SLC10A3 Ubiquitin-like protein 4A in Sus scrofa [A0A287A2J4]

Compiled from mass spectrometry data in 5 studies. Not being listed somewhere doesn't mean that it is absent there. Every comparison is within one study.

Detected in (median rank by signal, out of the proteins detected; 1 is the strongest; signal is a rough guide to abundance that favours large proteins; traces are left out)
- heart — rank 1000 of 2400 (1 study)
- cerebral cortex — rank 2500 of 4600 (1 study)
- caudate nucleus — rank 3000 of 5100 (1 study)
- lung — rank 3500 of 6100 (1 study)
- liver — rank 3800 of 5600 (1 study)
- anterior pituitary cells — rank 4300 of 6400 (1 study)